HOXA11 (Homeobox protein Hox-A11), Homo sapiens

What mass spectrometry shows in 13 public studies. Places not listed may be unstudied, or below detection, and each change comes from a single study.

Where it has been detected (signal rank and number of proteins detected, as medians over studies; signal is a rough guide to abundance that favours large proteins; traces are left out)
- tumor; #3500 of 6200 (1 study)
- HEK293T cells; #3800 of 6300 (3 studies, 3000 to 6700)
- SNU-C5 cells; #5400 of 8000 (1 study)
- SNU-C5 cells (Homo sapiens with Escherichia coli); #5800 of 9100 (1 study)
- HEK293 cells; #5800 of 8800 (2 studies, 4300 to 7200)
- LS180 cells; #7500 of 11000 (1 study)

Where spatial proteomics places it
- nucleus; NCI-H727 cells, HEK293 cells

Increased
- chronic heat stress 39 °C for 1 day vs 37 °C, wild type — human HEK293T cells — 2.6-fold (n=3)
- chronic heat stress 39 °C for 4 days vs 37 °C, wild type — human HEK293T cells — 3.2-fold (n=3)
- chronic heat stress 39 °C for 1 day vs 37 °C, Hsp90α knockout — human HEK293T cells — 2.2-fold (n=3)
- chronic heat stress 39 °C for 4 days vs 37 °C, Hsp90α knockout — human HEK293T cells — 2.2-fold (n=3)
- chronic heat stress 39 °C for 4 days vs 37 °C, Hsp90β knockout — human HEK293T cells — 1.7-fold (n=3)
- cPDS vs untreated — human HEK293T cells — 1.9-fold (n=5)

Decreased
- KRAS G13D vs wild-type KRAS expression — human HEK293 Flp-In T-REx cells with tetracycline-induced KRAS-APEX2 fusion — 1.8-fold (n=3)
- BI03058451 (1 µM, 24 h) vs DMSO — human HEK293 cells — 2.1-fold (n=3)
- cycloheximide (100 µg/ml, 24 h) vs DMSO — human HEK293 cells — 1.8-fold (n=3)
- CC-885 (1 µM, 24 h) vs DMSO — human HEK293 cells — 2.1-fold (n=3)
- cysteine-free medium vs complete medium (24 h) — human HEK293T cells — 2-fold (n=4)

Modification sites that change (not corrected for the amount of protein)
- T189 phosphorylation (P31270): 10% serum (10 min) vs untreated — human DLD-1 cells — 5.9-fold higher (n=4)